Arl8a – ADP-ribosylation factor-like protein 8A, Mus musculus (entries 1 to 158 of 317)

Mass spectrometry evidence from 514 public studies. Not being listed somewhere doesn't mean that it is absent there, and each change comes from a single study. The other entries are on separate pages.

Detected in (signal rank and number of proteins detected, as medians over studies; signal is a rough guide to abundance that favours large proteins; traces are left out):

* cultured microglia  no. 250 of 7000 (1 study)
* Hoxb8-derived macrophages  no. 230 of 5100 (2 studies, 160 to 300)
* splenic red pulp macrophages  no. 260 of 6400 (1 study)
* mixed forebrain culture  no. 210 of 3300 (1 study)
* hepatoma cells  no. 400 of 8600 (1 study)
* liver-recruited macrophages  no. 310 of 4600 (1 study)
* peritoneal macrophages  no. 380 of 6800 (1 study)
* primary neurons  no. 420 of 5000 (2 studies, 410 to 440)
* visceral adipose tissue  no. 600 of 8700 (1 study)
* hippocampal neurons  no. 570 of 7300 (2 studies, 320 to 820)
* nucleus pulposus  no. 440 of 4300 (1 study)
* subcutaneous adipose tissue  no. 630 of 8700 (1 study)
* spinal cord stem cell cultures  no. 490 of 4900 (1 study)
* peritoneal mast cells  no. 500 of 4700 (1 study)
* cultured hippocampal neurons  no. 500 of 4400 (1 study)
* alveolar macrophages  no. 490 of 4000 (1 study)
* calvarial osteoblasts  no. 550 of 4800 (1 study)
* bone marrow-derived macrophages (Mus musculus with Mycobacterium avium)  no. 380 of 2100 (1 study)
* cortical thymic epithelial cells  no. 440 of 2900 (1 study)
* cortical cultures  no. 580 of 4200 (1 study)
* hematopoietic progenitor cells  no. 730 of 6600 (1 study)
* glomerular endothelial cells  no. 570 of 4000 (1 study)
* peritoneal exudate cells  no. 620 of 4700 (1 study)
* cortical cultures (Mus musculus with Human alphaherpesvirus 1)  no. 580 of 4100 (1 study)
* cortico-hippocampal neurons  no. 560 of 3800 (1 study)
* thymus  no. 810 of 7800 (3 studies, 690 to 2300)
* pancreatic islets  no. 690 of 5500 (5 studies, 380 to 2700)
* brainstem  no. 660 of 5000 (2 studies, 600 to 720)
* 3T3-L1 adipocytes  no. 550 of 3000 (1 study)
* adipose tissue  no. 830 of 6500 (1 study)
* GT1-7 cells  no. 630 of 3700 (1 study)
* tendon  no. 660 of 3600 (1 study)
* IMG microglial cells  no. 990 of 7700 (2 studies, 500 to 1500)
* BV-2 cells  no. 880 of 6000 (5 studies, 260 to 3300)
* lung fibroblasts  no. 980 of 7100 (1 study)
* cortex  no. 750 of 4200 (3 studies, 450 to 770)
* mesangial cells  no. 700 of 3500 (1 study)
* cortical neurons  no. 830 of 4800 (8 studies, middle half 450 to 1300)
* embryonic cerebral cortex  no. 940 of 6200 (2 studies, 620 to 1300)
* corpus callosum  no. 860 of 5100 (2 studies, 800 to 930)
* kidney glomerulus  no. 1100 of 8800 (1 study)
* synovial fluid cells  no. 680 of 3100 (1 study)
* inhibitory forebrain neurons  no. 750 of 3800 (1 study)
* Ba/F3 cells  no. 860 of 4900 (1 study)
* C2C12 myotubes  no. 760 of 3700 (4 studies, 400 to 1100)
* activated B cells  no. 1100 of 7800 (2 studies, 920 to 1300)
* microglia  no. 960 of 5600 (10 studies, middle half 530 to 1300)
* hippocampal slice culture  no. 540 of 1800 (1 study)
* tenocytes  no. 1000 of 6200 (1 study)
* lung neutrophils  no. 820 of 4000 (2 studies, 820 to 830)
* AML cells  no. 980 of 5600 (1 study)
* bone marrow-derived macrophages  no. 780 of 3600 (11 studies, middle half 350 to 1100)
* small cell lung cancer cells  no. 1000 of 5700 (1 study)
* liver sinusoidal endothelial cells  no. 1100 of 6500 (1 study)
* kidney tubules  no. 1100 of 6100 (2 studies, 1000 to 1100)
* sciatic nerve  no. 780 of 3300 (3 studies, 720 to 1000)
* cerebellum  no. 1000 of 5500 (9 studies, middle half 720 to 1500)
* superior mesenteric artery  no. 680 of 2400 (1 study)
* ventral tegmental area  no. 790 of 3200 (1 study)
* testis  no. 1100 of 6600 (6 studies, 350 to 2400)
* spinal cord  no. 820 of 3400 (4 studies, 380 to 1100)
* glomeruli  no. 1400 of 9700 (1 study)
* spinal cord macrophages  no. 1300 of 8400 (1 study)
* cortical GFP-negative cells  no. 890 of 3900 (2 studies, 360 to 1400)
* 4-cell embryo  no. 820 of 3300 (2 studies, 550 to 1100)
* hippocampus  no. 980 of 4400 (39 studies, middle half 710 to 1700)
* circle of Willis  no. 940 of 4000 (1 study)
* reprogrammed hepatocytes  no. 930 of 3800 (1 study)
* macrophages  no. 1100 of 5500 (2 studies, 340 to 1900)
* embryonic fibroblasts  no. 1100 of 5500 (16 studies, middle half 960 to 1300)
* striatum  no. 1100 of 5400 (8 studies, middle half 820 to 1800)
* round spermatids  no. 1200 of 6100 (2 studies, 780 to 1600)
* colon (Mus musculus with Citrobacter rodentium)  no. 1100 of 4700 (1 study)
* brain  no. 1100 of 4400 (39 studies, middle half 670 to 1500)
* spleen B cells  no. 1200 of 5900 (2 studies, 1100 to 1300)
* astrocytes  no. 1300 of 6800 (2 studies, 990 to 1600)
* blood myeloid cells  no. 1300 of 6000 (1 study)
* muscle-tendon junction  no. 950 of 3400 (1 study)
* retina  no. 1100 of 4500 (12 studies, middle half 870 to 1800)
* bone marrow-derived dendritic cells  no. 880 of 2900 (2 studies, 280 to 1500)
* MII oocytes  no. 1200 of 5200 (2 studies, 1100 to 1300)
* spinal cord neural stem cells  no. 1200 of 5400 (1 study)
* gonadal white adipocytes  no. 1500 of 7600 (1 study)
* Neuro-2a cells  no. 1200 of 5200 (4 studies, 820 to 2600)
* late 2-cell embryo  no. 1200 of 5200 (2 studies, 1100 to 1400)
* iKras PDAC cells  no. 1200 of 5100 (1 study)
* cortical neurons (Mus musculus with West Nile virus)  no. 1200 of 4800 (1 study)
* midbrain  no. 1200 of 5100 (1 study)
* kidney (Mus musculus with Mouse kidney parvovirus)  no. 790 of 2100 (1 study)
* cerebral cortex  no. 1200 of 4800 (12 studies, middle half 710 to 1500)
* nucleus accumbens  no. 750 of 1900 (3 studies, 700 to 890)
* ear dermis  no. 790 of 2000 (1 study)
* lung  no. 1400 of 5700 (15 studies, middle half 970 to 2000)
* prefrontal cortex  no. 1300 of 5600 (4 studies, 860 to 3100)
* preosteoclasts  no. 1300 of 5600 (1 study)
* hypothalamus  no. 890 of 2400 (5 studies, 590 to 2700)
* peripheral nerve  no. 1000 of 2900 (1 study)
* spleen  no. 1500 of 6600 (11 studies, middle half 980 to 2100)
* back skin dermis  no. 820 of 1900 (1 study)
* naive CD4+ T cells  no. 1200 of 4200 (2 studies)
* forebrain  no. 1300 of 4700 (2 studies, 1000 to 1600)
* B16 cells  no. 1500 of 5600 (1 study)
* late 1-cell embryo  no. 1400 of 5200 (2 studies, 1100 to 1700)
* spermatocytes  no. 1700 of 7000 (1 study)
* T cells  no. 1600 of 6100 (3 studies, 1400 to 4000)
* natural killer cells  no. 1300 of 4600 (2 studies, 900 to 1800)
* spermatogonia  no. 1700 of 7300 (1 study)
* embryonic stem cells  no. 1500 of 5600 (15 studies, middle half 1200 to 2200)
* thoracic aorta  no. 1800 of 7900 (1 study)
* Hoxb8-derived neutrophils  no. 1300 of 3900 (1 study)
* brain endothelial cells  no. 1300 of 4300 (3 studies, 1300 to 1900)
* LLC cells  no. 1500 of 5500 (1 study)
* leukemia stem cells  no. 1600 of 6100 (2 studies, 710 to 2500)
* medial prefrontal cortex  no. 1000 of 2400 (1 study)
* lymph node fibroblastic reticular cells  no. 1100 of 2800 (1 study)
* mast cells  no. 1700 of 6600 (1 study)
* monocytic MDSCs  no. 930 of 1900 (1 study)
* cecum  no. 1400 of 4200 (1 study)
* aorta  no. 1500 of 4400 (3 studies, 1300 to 1600)
* heart  no. 1500 of 4800 (8 studies, middle half 1300 to 2900)
* brown adipose tissue  no. 1500 of 4700 (5 studies, 460 to 2400)
* kidney  no. 1600 of 5200 (22 studies, middle half 1100 to 2700)
* skin fibroblasts  no. 1600 of 5400 (1 study)
* lens fiber cells  no. 1100 of 2300 (1 study)
* medial forebrain bundle  no. 880 of 1500 (1 study)
* osteoclasts  no. 1300 of 3400 (1 study)
* RAW264.7 cells  no. 1600 of 4900 (3 studies, 590 to 2600)
* dentate gyrus  no. 1600 of 4700 (1 study)
* bone marrow  no. 1800 of 6200 (3 studies, 1400 to 2100)
* cytotoxic T cells  no. 1900 of 6600 (5 studies, 1800 to 2800)
* Paneth cells  no. 1600 of 4600 (1 study)
* marginal zone B cells  no. 1700 of 4900 (1 study)
* caudate putamen  no. 910 of 1500 (1 study)
* splenic marginal zone B cells  no. 1700 of 4900 (1 study)
* neural stem cells  no. 1500 of 4000 (3 studies, 980 to 3500)
* ventral mesencephalon  no. 910 of 1500 (1 study)
* triceps brachii muscle  no. 1100 of 2000 (1 study)
* AML12 cells  no. 1500 of 3900 (2 studies, 630 to 2300)
* motor cortex  no. 1100 of 2100 (1 study)
* glomerulus  no. 1900 of 6300 (3 studies, 980 to 3700)
* right ventricle  no. 1700 of 5000 (2 studies, 1000 to 2400)
* N9 microglia  no. 2000 of 6300 (1 study)
* RAW264.7 cells (Mus musculus with Streptococcus suis)  no. 1300 of 2800 (1 study)
* gastruloids  no. 1800 of 5000 (1 study)
* cardiac endothelial cells  no. 1200 of 2100 (1 study)
* Hepa 1-6 cells  no. 2000 of 6100 (2 studies, 1700 to 2300)
* subcutaneous white adipose tissue  no. 2000 of 5900 (2 studies, 1800 to 2100)
* bone marrow-derived dendritic cells (Mus musculus with Murine coronavirus)  no. 1300 of 2600 (1 study)
* gonadal adipose tissue  no. 2100 of 6400 (1 study)
* cortical astrocytes  no. 1600 of 3900 (2 studies, 800 to 2500)
* frontal cortex  no. 2000 of 5400 (2 studies, 1200 to 2700)
* abscess interface (Mus musculus with Staphylococcus aureus)  no. 1200 of 2200 (1 study)
* kidney cortex  no. 1100 of 1800 (1 study)
* immortalized macrophages  no. 1900 of 4900 (1 study)
* large intestine  no. 2300 of 7300 (1 study)
* Pfa1 cells  no. 1700 of 4100 (1 study)
* C2C12 cells  no. 2100 of 6100 (2 studies, 1700 to 2500)
* diaphragm  no. 2100 of 6100 (1 study)